Proteins in human blood plasma after top-14 abundant protein depletion (1 to 288 of 576)

Plasma from adult women in a multiple sclerosis biomarker study was passed over an immunoaffinity resin that removes the 14 most abundant plasma proteins. These include albumin, immunoglobulins, transferrin, fibrinogen, haptoglobin and apolipoprotein A-I. The remaining proteins were digested by SP3 and measured by label-free data-independent acquisition. Depletion is meant to reveal medium- and low-abundance plasma proteins.

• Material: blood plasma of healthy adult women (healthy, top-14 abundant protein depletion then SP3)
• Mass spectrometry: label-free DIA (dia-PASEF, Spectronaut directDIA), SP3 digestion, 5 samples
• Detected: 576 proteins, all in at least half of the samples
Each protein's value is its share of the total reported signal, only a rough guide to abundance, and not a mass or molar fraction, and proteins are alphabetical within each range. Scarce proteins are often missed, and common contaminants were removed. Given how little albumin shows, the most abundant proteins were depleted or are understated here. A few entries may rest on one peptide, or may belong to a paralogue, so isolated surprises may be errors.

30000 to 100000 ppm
• ALB
• APOH
• CFH
• F2
• KNG1
• PLG

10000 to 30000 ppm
• A1BG
• AGT
• AHSG
• AMBP
• APOA1
• APOA4
• APOB
• APOD
• C3
• C4A
• C4BPA
• CFB
• CFHR1
• CLEC3B
• CP
• GC
• HPX
• HRG
• ITIH2
• SERPINA3
• SERPINC1
• SERPING1
• VTN

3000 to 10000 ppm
• AFM
• APCS
• APOE
• AZGP1
• C1QB
• C1QC
• C1S
• C5
• C7
• C9
• CFHR3
• CFI
• CLU
• F12
• FN1
• GSN
• IGFALS
• IGHA1
• IGKC
• ITIH1
• ITIH4
• KLKB1
• LRG1
• P0DOX2 (Immunoglobulin alpha-2 heavy chain)
• P0DOX5 (Immunoglobulin gamma-1 heavy chain)
• PON1
• RBP4
• SERPINA6
• SERPIND1
• SERPINF1
• SERPINF2
• TTR

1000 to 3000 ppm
• A2M
• APOC1
• APOM
• ATRN
• BCHE
• BTD
• C1QA
• C1R
• C2
• C4B
• C4BPB
• C6
• C8A
• C8B
• C8G
• CD5L
• CFHR2
• CFP
• CPB2
• CPN2
• ECM1
• F10
• F9
• FBLN1
• FCN3
• GPLD1
• HGFAC
• IGFBP3
• IGHM
• IGLC7
• ITIH3
• LAD1
• LPA
• LUM
• P0DOX6 (Immunoglobulin mu heavy chain)
• P0DOX7 (Immunoglobulin kappa light chain)
• P0DOX8 (Immunoglobulin lambda-1 light chain)
• PGLYRP2
• PPBP
• PROS1
• PZP
• SAA4
• SELENOP
• SERPINA1
• SERPINA4
• SERPINA7
• TF

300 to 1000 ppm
• ADIPOQ
• ALDOA
• APOC3
• APOL1
• BLOC1S5
• BNC2
• C1RL
• CCNK
• CD14
• CFD
• CFHR5
• CNDP1
• CPN1
• CRISP3
• EIF5A
• F11
• F13A1
• F13B
• F5
• FETUB
• FGA
• FGB
• FGG
• GP1BA
• GPX3
• HABP2
• HP
• IGF2
• IGHG2
• IGHG4
• IGHV1-2
• IGKV2D-29
• IGLC2
• JCHAIN
• LAMP2
• LCAT
• LGALS3BP
• LYZ
• MAN1C1
• MASP1
• MASP2
• MBL2
• MST1
• ORM1
• ORM2
• PANX2
• PF4V1
• PRG4
• SELL
• SERPINA10
• SERPINA5
• SHBG
• SPMIP8
• YTHDC2

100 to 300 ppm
• ACTB
• ANPEP
• AOC3
• APOC4
• APOF
• CA1
• CD44
• CDH5
• CFHR4
• CHL1
• COLEC10
• COMP
• CRP
• CRTAC1
• CST3
• DBH
• FCGBP
• FCGR3A
• GGH
• GSR
• HBG1
• IGHV1-69
• IGHV3-20
• IGHV3-30/IGHV3-30-5
• IGHV3-7
• IGHV3-72
• IGKV3-15
• IGKV3-20
• IGKV3D-11/IGKV3-11
• IGKV3D-20
• IGKV4-1
• IL1RAP
• ITGAL
• LBP
• LCP1
• LYVE1
• MAN1A1
• MCAM
• NCAM1
• OLFM1
• PCOLCE
• PLTP
• PLXND1
• PON3
• PROC
• PROZ
• PTGDS
• QSOX1
• RBM34
• RPL32
• SH2D3C
• SRGN
• TFRC
• TGFBI
• THBS1
• THBS4
• THRAP3
• TMPRSS11D
• TNXB
• VASN
• VWF

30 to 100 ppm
• ABI3BP
• ADAMTS13
• ADAMTSL4
• AKAP12
• ANG
• APOA2
• B2M
• B4GAT1
• BST1
• CA2
• CAT
• CEACAM8
• CNTN1
• COL1A1
• COL6A3
• COLEC11
• CSF1R
• CTBS
• DEFA1/DEFA3
• DPP4
• EFEMP1
• ENO1
• ENPP2
• FAH
• FCN2
• FERMT3
• FITM1
• FUCA1
• GNPTG
• HBB
• HSP90AB1
• HSP90B1
• HSPA1A/HSPA1B
• HSPA5
• HSPG2
• ICAM1
• ICAM2
• ICOSLG
• IGFBP4
• IGHV3-35
• IGHV3-9/IGHV3-43D
• IGHV4-34
• IGKV2D-24/IGKV2-24
• IGKV3D-15
• LDHB
• MRPL37
• MYO15A
• NAGLU
• NRP1
• NUP188
• OAF
• PCYOX1
• PDCD10
• PEPD
• PF4
• PI16
• PLXDC2
• PROCR
• PTPRG
• SERPINA11
• SMC3
• SOD3
• SPARC
• TNC
• VCAM1

Prothrombin, kininogen-1, beta-2-glycoprotein 1, complement factor H and plasminogen take the top places once the dominant proteins are removed. Albumin and apolipoprotein A-I are still detected because depletion is incomplete. Lower in the list are membrane receptors such as neuropilin-1 and VEGF receptor 3, probably shed or soluble forms.